== Arabidopsis thaliana PELPK1 Protein PELPK1 [Q9LXB8] ==

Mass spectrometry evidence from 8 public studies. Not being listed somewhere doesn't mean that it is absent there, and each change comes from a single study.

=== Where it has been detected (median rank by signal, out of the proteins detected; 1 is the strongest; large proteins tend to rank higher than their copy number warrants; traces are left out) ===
* root [#1300 of 7800 (2 studies)]
* seedling [#2700 of 4900 (2 studies, 2000 to 3300)]
* whole plant [#6700 of 10000 (1 study)]

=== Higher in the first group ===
* 10 mM KNO3 vs 1 mM KNO3, in Col-0 wild type — roots of 11-day-old Arabidopsis thaliana seedlings — 1.6-fold (n=4)
* 10 mM KNO3 vs 1 mM KNO3, in anac mutant — roots of 11-day-old Arabidopsis thaliana seedlings — 1.7-fold (n=3)
* 24 h white light vs 0 h (etiolated) — whole seedlings of Arabidopsis thaliana Col-0 grown 3 days in the dark — 4.9-fold (n=3)
* 48 h white light vs 0 h (etiolated) — whole seedlings of Arabidopsis thaliana Col-0 grown 3 days in the dark — 5.3-fold (n=3)
* 72 h white light vs 0 h (etiolated) — whole seedlings of Arabidopsis thaliana Col-0 grown 3 days in the dark — 6.2-fold (n=3)
* 96 h white light vs 0 h (etiolated) — whole seedlings of Arabidopsis thaliana Col-0 grown 3 days in the dark — 6.2-fold (n=3)
* lon1-1 mutant vs wild type Col-0 — 8-day-old dark-grown seedlings of Arabidopsis thaliana — 7.1-fold (n=3)
* nitrogen starvation vs control with nitrogen — Arabidopsis thaliana Col-0 plants — quantified only in nitrogen starvation (n=4)
* nitrogen starvation vs control with nitrogen, in atg7 knockout — Arabidopsis thaliana plants — quantified only in atg7 N starvation (n=4)
* nitrogen starvation vs control with nitrogen, in atg8 nine-gene mutant — Arabidopsis thaliana plants — quantified only in atg8 N starvation (n=4)

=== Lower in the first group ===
* carbon starvation vs control with carbon — Arabidopsis thaliana Col-0 plants — 4.4-fold (n=4)